Title: Bos taurus RBM12B (RNA binding motif protein 12B)

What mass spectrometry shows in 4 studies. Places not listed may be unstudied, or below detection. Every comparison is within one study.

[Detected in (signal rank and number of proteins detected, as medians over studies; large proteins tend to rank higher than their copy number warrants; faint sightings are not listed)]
- MDBK cells | rank 630 of 3100 (1 study)
- MDBK cells (Bos taurus with Caprine alphaherpesvirus 1) | rank 640 of 3100 (1 study)
- sperm | rank 1300 of 2500 (1 study)
- anterior pituitary | rank 2200 of 3800 (1 study)
- arcuate nucleus | rank 2600 of 4300 (1 study)